Title: Fecal metabolites (negative ion mode) in tumor-bearing mice fed a high-cellulose diet with 1.9% inulin versus a low-fiber purified diet

Tumor-bearing female C57BL/6J mice were fed one of two purified diets. One had high cellulose plus 1.9% inulin. The other had little cellulose and no inulin. Inulin is a soluble fructose polymer that gut bacteria ferment readily. The mice had subcutaneous B16-OVA melanomas and were on anti-PD-1 therapy, and feces taken after the sixth antibody dose were analysed by untargeted HILIC LC-MS in negative mode.

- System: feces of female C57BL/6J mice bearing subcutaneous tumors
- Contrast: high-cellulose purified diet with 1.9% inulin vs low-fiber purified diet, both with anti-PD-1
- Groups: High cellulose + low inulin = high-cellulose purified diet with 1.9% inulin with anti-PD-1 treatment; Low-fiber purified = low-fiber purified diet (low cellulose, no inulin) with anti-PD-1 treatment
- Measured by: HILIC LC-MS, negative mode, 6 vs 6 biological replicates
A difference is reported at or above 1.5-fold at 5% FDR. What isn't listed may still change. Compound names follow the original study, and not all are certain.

Of 470 compounds compared, 42 were higher and 38 lower in “High cellulose + low inulin” than in “Low-fiber purified”.

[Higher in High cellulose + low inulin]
compound	fold_change	same_direction_in	q
Arabinonic acid	26x	6/6	0.005
Succinic acid	12x	6/6	6e-06
UDP-glucosamine	8.9x	6/6	1e-05
Cinnamic acid	8x	6/6	0.0002
UDP-N-acetylglucosamine	8x	6/6	0.0001
UDP-glucose	6.9x	6/6	0.0001
Indolelactic acid	5.7x	6/6	0.0004
Phenyllactic acid	4.5x	6/6	0.003
Ascorbic acid 2-sulfate	4.1x	6/6	0.005
PI 20:4_18:0	4.1x	6/6	0.009
N-Acetylglucosamine 6-phosphate	3.5x	6/6	0.0002
Sulfate	3.4x	6/6	0.003
Leucinic acid	3.3x	6/6	0.04
Fumaric acid	3x	6/6	0.005
Ribose	3x	6/6	0.002
Hydroxy-methoxycinnamic acid	2.9x	6/6	0.0002
Glutamine	2.8x	6/6	0.01
Hydroxymethylphosphonic acid	2.8x	6/6	0.009
Vanillylmandelic acid	2.6x	6/6	0.0007
3-Isopropylmalic acid	2.5x	6/6	0.0001
N-Acetylaspartic acid	2.4x	6/6	0.006
5-Aminolevulinic acid	2.4x	6/6	0.01
trans-Cinnamic acid	2.4x	6/6	0.01
Propionylglycine	2.4x	6/6	0.01
Glyceric acid	2.3x	6/6	0.004
Cerotic acid	2.3x	6/6	0.02
DG 39:6	2.2x	6/6	0.03
Hydroxyphenyllactic acid	2.2x	6/6	0.005
Lignoceric acid	2.2x	6/6	0.01
FA 23:0	2x	6/6	0.02
FA 25:0	2x	5/6	0.03
Val-Gly	1.9x	6/6	0.01
Phenylalanine	1.9x	6/6	0.02
UMP	1.9x	6/6	0.03
FA 25:1	1.9x	6/6	0.02
Hexosal	1.9x	6/6	0.006
cAMP	1.8x	6/6	0.04
Dihydrothymine	1.7x	6/6	0.02
Leucyl-Glycine	1.6x	6/6	0.02
FA 17:0	1.6x	6/6	0.01
FA 26:1	1.6x	6/6	0.03
Hydroxyphenylpyruvic acid	1.6x	6/6	0.03

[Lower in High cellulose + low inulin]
compound	fold_change	same_direction_in	q
N-Acetylproline	14x	5/5	0.0001
Pyridoxine	5.1x	6/6	0.002
N-Formylmethionine	4.6x	6/6	0.0002
Trehalose 6-phosphate	4.5x	6/6	0.003
Leucyl-Tyrosine	4.3x	5/6	0.02
Ala-Thr-Gln	4.1x	6/6	0.02
Muramic acid	2.8x	6/6	0.03
5-Methoxytryptophan	2.7x	6/6	0.004
Tryptophan	2.6x	6/6	0.05
Raffinose	2.5x	6/6	0.003
CAR 14:1	2.5x	6/6	0.0002
CAR 6:0;OH	2.3x	6/6	0.005
N-Methylanthranilic acid	2.3x	6/6	0.004
Asparagine	2.2x	6/6	0.02
Ribothymidine	2.1x	6/6	0.02
Indole	2.1x	6/6	0.02
Glu-Gly	2.1x	6/6	0.02
N-Lactoylleucine	2x	6/6	0.04
2-Pyridylacetic acid	1.9x	6/6	0.005
FA 19:1	1.9x	6/6	0.002
Thymidine	1.8x	6/6	0.01
3-Hydroxybutyric acid	1.8x	6/6	0.04
Tiglic acid	1.8x	6/6	0.02
Phenylacetic acid	1.8x	6/6	0.02
4-Hydroxybutyric acid	1.8x	6/6	0.05
Propionylcarnitine	1.8x	6/6	0.009
Tyrosol 4-sulfate	1.7x	6/6	0.02
Methyl pantothenate	1.7x	6/6	0.03
Cytidine	1.7x	6/6	0.02
Docosyl 4-hydroxybenzoate	1.7x	6/6	0.01
N-Acetylglucosamine	1.6x	6/6	0.007
Indican	1.6x	6/6	0.02
Methyl farnesoate	1.6x	6/6	0.03
CAR 18:1	1.6x	6/6	0.03
FA 20:3	1.6x	6/6	0.03
4-Methyleneglutamic acid	1.6x	6/6	0.03
Methylglucoside	1.6x	6/6	0.03
Asparaginyl-hydroxyproline	1.5x	6/6	0.04

Arabinonic acid and succinic acid show the largest increases. Nucleotide sugars also rise, including UDP-glucosamine, UDP-N-acetylglucosamine and UDP-glucose, which suggests more bacterial cell-wall building blocks in the stool. N-acetylproline falls most strongly, and tryptophan and indole are also lower.